snrpd1 Small nuclear ribonucleoprotein Sm D1 in Danio rerio [Q8JHH1]

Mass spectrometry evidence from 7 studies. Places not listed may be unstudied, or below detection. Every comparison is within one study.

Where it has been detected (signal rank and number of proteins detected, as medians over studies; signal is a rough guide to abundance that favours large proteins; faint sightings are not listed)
  endothelial cells [no. 300 of 2000 (1 study)]
  larval trunk [no. 780 of 5700 (1 study)]
  liver [no. 930 of 5200 (1 study)]
  atrium [no. 1500 of 5300 (1 study)]
  ventricle [no. 1500 of 5000 (1 study)]
  PAC2 cells [no. 1700 of 6400 (1 study)]
  gastrointestinal tract [no. 970 of 1700 (1 study)]
  embryo [no. 2100 of 3800 (1 study)]